Os09g0467200, glutathione transferase in Oryza sativa [Q93WY5]

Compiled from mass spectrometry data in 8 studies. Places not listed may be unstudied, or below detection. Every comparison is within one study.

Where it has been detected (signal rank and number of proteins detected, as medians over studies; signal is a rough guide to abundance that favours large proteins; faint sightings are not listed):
- seedling; no. 170 of 4200 (1 study)
- leaf (Oryza sativa with Schizotetranychus oryzae); no. 170 of 510 (1 study)
- leaf; no. 700 of 7700 (4 studies, 340 to 1600)
- shoot; no. 1200 of 4300 (1 study)
- cultured cells; no. 880 of 1900 (1 study)
- shoot (Oryza sativa with Rhizoctonia solani); no. 1400 of 4300 (1 study)
- seed; no. 2100 of 6000 (1 study)

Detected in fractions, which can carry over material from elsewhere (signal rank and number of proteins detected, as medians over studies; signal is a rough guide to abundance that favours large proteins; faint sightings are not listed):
- shoot, extracellular vesicles; no. 760 of 3900 (1 study)
- shoot, extracellular vesicles (Oryza sativa with Rhizoctonia solani); no. 950 of 3300 (1 study)

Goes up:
- leaves of greenhouse-grown Oryza sativa cv. Nipponbare plants; Schizotetranychus oryzae infestation vs control: 3.1× (n=3)

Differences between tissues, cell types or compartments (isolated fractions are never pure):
- Oryza sativa; seed vs leaf: 3.5× lower (n=3)